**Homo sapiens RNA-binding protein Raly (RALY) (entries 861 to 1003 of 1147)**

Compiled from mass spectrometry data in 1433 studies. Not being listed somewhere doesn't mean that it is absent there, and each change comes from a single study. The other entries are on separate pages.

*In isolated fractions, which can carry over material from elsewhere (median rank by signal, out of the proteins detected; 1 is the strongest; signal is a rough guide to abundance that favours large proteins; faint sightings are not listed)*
• Huh7 cells, nucleus; rank 250 of 4200 (1 study)
• RPE1 cells, DNA-protein cross-links; rank 190 of 2200 (1 study)
• K562 cells, NP-40-soluble fraction; rank 330 of 5400 (1 study)
• A549 cells, nucleus; rank 180 of 1500 (1 study)
• frontal cortex, sarkosyl-insoluble fraction; rank 220 of 2100 (1 study)
• IMR-90 cells, insoluble fraction; rank 410 of 7300 (1 study)
• Expi293F cells, ribosomes; rank 98 of 410 (1 study)
• MIA PaCa-2 cells, membranes; rank 240 of 2300 (1 study)
• IMR-90 cells, soluble fraction; rank 440 of 7100 (1 study)
• HL-60 cells, nucleus; rank 210 of 1600 (2 studies, 77 to 350)
• COLO 205 cells, extracellular vesicles; rank 260 of 2100 (1 study)
• Huh7 cells, polysomes; rank 200 of 1100 (1 study)
• virions (Zaire ebolavirus with Homo sapiens); rank 340 of 3300 (1 study)
• fetal cortex cerebroids, cellular CHAPS-soluble fraction; rank 320 of 2700 (1 study)
• SH-SY5Y cells, extracellular neuromelanin-like granules; rank 270 of 1900 (1 study)
• glioblastoma cells, mitochondria-associated membranes; rank 560 of 7500 (1 study)
• 16HBE14o- cells, microvesicles; rank 400 of 3800 (1 study)
• pancreatic cancer cell lines, nucleus; rank 350 of 2800 (1 study)
• cerebral cortex, sarkosyl-insoluble fraction; rank 300 of 1800 (1 study)
• fibroblasts, nucleus (Homo sapiens with Murine respirovirus); rank 580 of 6600 (1 study)
• fibroblasts, nucleus; rank 580 of 6600 (1 study)
• MM.1S cells, cell surface; rank 380 of 2900 (1 study)
• REH cells, nucleus; rank 270 of 1400 (1 study)
• keratinocytes, integrin adhesion complexes; rank 280 of 1500 (1 study)
• iPSC-derived cortical neurons, insoluble fraction; rank 430 of 3200 (1 study)
• HCT116 cells, nucleus; rank 450 of 3500 (3 studies, 170 to 590)
• AMO-1 cells, cell surface; rank 400 of 2600 (3 studies, 180 to 410)
• iPSC-derived cardiac fibroblast matrix, decellularized extracellular matrix; rank 590 of 5700 (1 study)
• KM12L4a cells, culture medium; rank 410 of 2700 (1 study)
• HEK293F cells, sucrose cushion pellet; rank 360 of 2000 (1 study)
• NCCIT cells, membranes; rank 470 of 3400 (1 study)
• cerebral cortex, microvessels; rank 640 of 6100 (1 study)
• myoblasts, membranes; rank 480 of 3000 (1 study)
• colorectal cancer cell lines, culture medium; rank 560 of 4100 (1 study)
• SK-BR-3 cells, membranes; rank 440 of 2500 (1 study)
• HEK293T cells, microsomes; rank 730 of 6400 (1 study)
• HEK293 cells, polysome fractions 11-20; rank 440 of 2300 (1 study)
• BEAS-2B cells, nucleus; rank 560 of 3600 (1 study)
• naive pluripotent stem cells, chromatin; rank 720 of 5600 (1 study)
• retina, lysis buffer extract; rank 650 of 4400 (1 study)
• pancreatic cancer cell lines, culture medium; rank 640 of 4100 (1 study)
• MRC-5 cells, membranes; rank 530 of 2800 (1 study)
• HEK293 cells, polysome fractions 9-10; rank 560 of 2900 (1 study)
• SH-SY5Y cells, cell surface; rank 500 of 2300 (1 study)
• MCF7 cells, extracellular vesicles; rank 560 of 2600 (1 study)
• vascular smooth muscle cells, extracellular vesicles; rank 690 of 3900 (1 study)
• PNT2 cells, membranes; rank 610 of 3000 (1 study)
• kidney organoids, cellular fraction; rank 720 of 4100 (1 study)
• SW480 cells, extracellular vesicles; rank 510 of 2000 (1 study)
• lung cancer cell lines, culture medium; rank 730 of 4100 (1 study)
• engineered vascular tissue, soluble extract; rank 1000 of 8100 (1 study)
• RS4;11 cells, cell surface; rank 600 of 2600 (1 study)
• HD-MB03 cells, nucleus; rank 550 of 2200 (1 study)
• cancer-associated fibroblasts, culture medium; rank 770 of 4100 (1 study)
• HEK293T cells, extracellular vesicles; rank 570 of 2100 (3 studies, 560 to 570)
• HT-29 cells, extracellular vesicles; rank 600 of 2300 (1 study)
• BEL-1 cells, cell surface; rank 600 of 2300 (1 study)
• iPSC-derived motor neurons, synaptosomes; rank 740 of 3300 (1 study)
• retina, RIPA buffer extract; rank 860 of 4600 (1 study)
• Caco-2 cells, culture medium; rank 600 of 2200 (1 study)
• L363 cells, cell surface; rank 700 of 3000 (1 study)
• ARH-77 cells, cell surface; rank 650 of 2500 (1 study)
• brain microvascular endothelial cells, extracellular vesicles; rank 710 of 2900 (1 study)
• HAP1 cells, nucleus; rank 660 of 2400 (1 study)
• pancreatic cancer cell lines, cell surface; rank 830 of 3600 (1 study)
• angular gyrus, sarkosyl-insoluble fraction; rank 1200 of 7500 (1 study)
• BxPC-3 cells, culture medium; rank 720 of 2600 (1 study)
• brain, sarkosyl-insoluble fraction; rank 730 of 2500 (1 study)
• 16HBE14o- cells, microvesicles (Homo sapiens with Mycobacteroides abscessus); rank 1000 of 4500 (1 study)
• Jurkat cells, extracellular vesicles; rank 1100 of 4600 (1 study)
• RPMI 8226 cells, cell surface; rank 940 of 3400 (1 study)
• SW480 cells, culture medium; rank 1200 of 5100 (1 study)
• iPSC-derived astrocytes, extracellular vesicles (Homo sapiens with JC polyomavirus); rank 1000 of 3600 (1 study)
• hippocampus, RIPA buffer extract; rank 1100 of 4200 (1 study)
• PC-3 cells, membranes; rank 1200 of 4600 (1 study)
• hippocampus, lysis buffer extract; rank 1200 of 4300 (1 study)
• LAPC-4 cells, extracellular vesicles; rank 1400 of 5600 (1 study)
• HBEC34-KT cells, culture medium; rank 1300 of 5000 (1 study)
• SH-SY5Y cells, plasma membrane; rank 1300 of 4600 (1 study)
• NGP cells, plasma membrane; rank 1500 of 5500 (1 study)
• LS1034 cells, culture medium; rank 1600 of 5700 (1 study)
• Huh7 cells, cytoplasm; rank 1700 of 5700 (1 study)

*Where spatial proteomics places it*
• nucleus; NCI-H1568 cells, NCI-H1975 cells, NCI-H2009 cells, NCI-H727 cells, MRC-5 cells, liver, HEK293 cells, SGBS adipocytes, SGBS preadipocytes, THP-1 cells, iNeurons, CFBE41o- cells
• nucleus, including nucleolus; HCC827 cells, MCF7 cells, NCI-H322 cells, U251 cells

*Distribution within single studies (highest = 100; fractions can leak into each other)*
• SUM185PE cells 100, HCC2157 cells 76, MDA-MB-453 cells 76, HCC1937 cells 71, down to MDA-MB-468 cells 57
• neural progenitor cells 100, cortical neurons 82, induced pluripotent stem cells 18
• Caki-2 cells 100, ECRF24 cells 95, Caki-1 cells 66, A-498 cells 54, down to ACHN cells 43
• BT-20 cells 100, MDA-MB-415 cells 67, MCF7 cells 40, T47D cells 9, down to HCC1937 cells 7
• PL-21 cells 100, ME-1 cells 97, NB4 cells 89, HEL92.1.7 cells 89, down to OCI-AML5 cells 46
• SK-MEL-1 cells 100, SK-MEL-3 cells 87, RPMI-7951 cells 77, SH-4 cells 65, down to A375 cells 35
• COR-L24 cells 100, SU.86.86 cells 83, TT cells 83, KYSE-270 cells 49
• AsPC-1 cells 100, Hs 766T cells 57, MIA PaCa-2 cells 56, PL45 cells 44
• cerebral cortex 100, medial ganglionic eminence 88, lateral ganglionic eminence 73, cerebellar cortex 68, down to spinal cord 26
• fractions of trophectoderm stem cells: nanovesicles 100, whole 95
• CAL-33 cells 100, Jurkat cells 92, SK-N-AS cells 66, HEK293T cells 34
• vertebra 100, skull 89, pelvis 49
• stromal vascular fraction 100, white adipose tissue 32, adipocytes 11
• U2OS cells 100, RPE1 cells 57, HCT116 cells 45, HEK293T cells 40
• HepG2 cells 100, SNU-387 cells 84, Huh7 cells 71, Hep3B cells 60, down to PLC/PRF/5 cells 29
• AsPC-1 cells 100, SW1990 cells 96, HPAC cells 89, PANC-1 cells 77, down to MIA PaCa-2 cells 52
• HepG2 cells 100, SNU-387 cells 83, Huh7 cells 71, Hep3B cells 60, down to PLC/PRF/5 cells 29
• OVSAHO cells 100, SK-OV-3 cells 95, IGROV1 cells 65, KURAMOCHI cells 57, down to CaOV3 cells 35
• fractions of neural stem cells: nucleus 100, whole 8, cytosol 6
• MOLM-16 cells 100, K562 cells 96, NOMO-1 cells 41
• BT-549 cells 100, MDA-MB-231 cells 80, MCF10A cells 48
• fractions of HEK293T cells: microsomes 100, REEP5-positive ER membrane vesicles 47, whole 31
• fractions of MDA-MB-231 cells: small extracellular vesicles 100, large extracellular vesicles 71, blebbisomes 34, motile vesicles 13

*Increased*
• 6-thioguanine vs untreated, in parental cells — human A375 melanoma cells — 2.1x (n=3, technical repeats)
• gemcitabine (20 nM, 24 h) vs untreated — human A375 melanoma cells — 1.7x (n=3)
• 50 µM morphine (24 h) vs untreated — extracellular vesicles released by primary human brain microvascular endothelial cells grown in culture — 1.7x (n=3)
• BT-549 triple-negative breast cancer cells vs non-tumorigenic MCF-10A cells — human BT-549 breast cancer cells vs human MCF-10A breast epithelial cells — 2.1x (n=9)
• development group (neonates and infants) vs children and adults — brain microvessels isolated from post-mortem human cortex — 1.5x (n=10)
• day 25 vs day 0 of differentiation — human cerebral organoids derived from stem cells — 1.6x (n=4)
• cortical organoids (BrainPhys medium) vs undifferentiated iPSCs — 10-week cortical organoids differentiated from human induced pluripotent stem cells vs human induced pluripotent stem cells (UCLiOO017-A-1 line) — 1.5x (n=3)
• cysteine vs untreated — human cultured cells — 1.6x (n=3)
• embryoid body differentiation vs undifferentiated stem cells — embryoid bodies differentiated from human HS980 embryonic stem cells vs human HS980 embryonic stem cells — 1.3x (n=3)
• UVA irradiation (7 days) vs unirradiated — primary normal human epidermal keratinocytes (NHEK) expanded in culture — quantified only in UVA 7 d (n=3)
• eosinophilic esophagitis vs healthy control — esophageal epithelial biopsies from adults — 2.1x (n=10)
• neoplastic parenchyma vs histologically healthy acinar parenchyma — microdissected parenchymal regions of pancreas from pancreatic ductal adenocarcinoma patients — 1.6x (n=9)
• 5 µM FRB44 vs untreated — patient-derived GNS166 glioma stem cells cultured as adherent neural stem cell cultures — 1.7x (n=4)
• 5 µM FRB56 vs untreated — patient-derived GNS166 glioma stem cells cultured as adherent neural stem cell cultures — 1.8x (n=4)
• MRPS27 knockout vs wild type — human HEK293 cells — 1.7x (n=4)
• cPDS vs untreated — human HEK293T cells — 1.7x (n=5)
• MLN4924 vs DMSO in complete medium — human HEK293T cells — 2.2x (n=4)
• MLN4924 vs DMSO in cysteine-free medium — human HEK293T cells — 1.5x (n=4)
• day 11 vs day 7 of culture — human hematopoietic stem cells cultured ex vivo — 1.5x (n=4)
• narciclasine (24 h) vs DMSO — human HMC3 microglial cells — 1.5x (n=3)
• PRDX6 siRNA vs non-targeting siRNA, in senescent cells — ionizing radiation-induced senescent human hTERT RPE-1 cells — 1.8x (n=8)
• poliovirus (3 h) vs mock — polysomes isolated from human Huh7 cells — 5.3x (n=3)
• poliovirus (4 h) vs mock — polysomes isolated from human Huh7 cells — 13x (n=3)
• induced hepatocytes vs iPSCs, both control — induced hepatocytes differentiated from human iPSCs in culture vs human induced pluripotent stem cells — 2.2x (n=5)
• day 6 vs day 0 of neuronal differentiation — H9 human embryonic stem cells differentiating into induced neurons by NGN2 induction — 1.6x (n=2)
• day 8 vs day 0 of neuronal differentiation — H9 human embryonic stem cells differentiating into induced neurons by NGN2 induction — 1.8x (n=2)
• day 10 vs day 0 of neuronal differentiation — H9 human embryonic stem cells differentiating into induced neurons by NGN2 induction — 1.9x (n=2)
• day 12 vs day 0 of neuronal differentiation — H9 human embryonic stem cells differentiating into induced neurons by NGN2 induction — 2x (n=2)
• 9 days of differentiation vs undifferentiated iPSCs — human iPSC-derived NGN2-induced glial-free excitatory neurons (igNeurons) differentiated from iPSCs — 4.1x (n=3)
• day 7 of neuronal induction vs undifferentiated iPSCs — human iPSC-derived cells carrying doxycycline-inducible NGN2, cultured feeder-free — 2.5x (n=3)
• day 14 of neuronal induction vs undifferentiated iPSCs — human iPSC-derived cells carrying doxycycline-inducible NGN2, cultured feeder-free — 2.4x (n=3)
• iPSC 201B7 vs parental dermal fibroblasts — human induced pluripotent stem cells 201B7 vs human dermal fibroblasts HDF1388 in culture — 2.6x (n=3)
• aneurysm tissue without thrombus vs control aorta — infrarenal abdominal aorta tissue from human adults — 2.3x (n=5)
• JC polyomavirus infection (day 14) vs mock infection — small extracellular vesicles from the supernatant of human iPSC-derived astrocytes — 8x (n=4)
• JC polyomavirus infection (day 21) vs mock infection — small extracellular vesicles from the supernatant of human iPSC-derived astrocytes — 13x (n=4)
• JC polyomavirus infection (day 28) vs mock infection — small extracellular vesicles from the supernatant of human iPSC-derived astrocytes — 19x (n=4)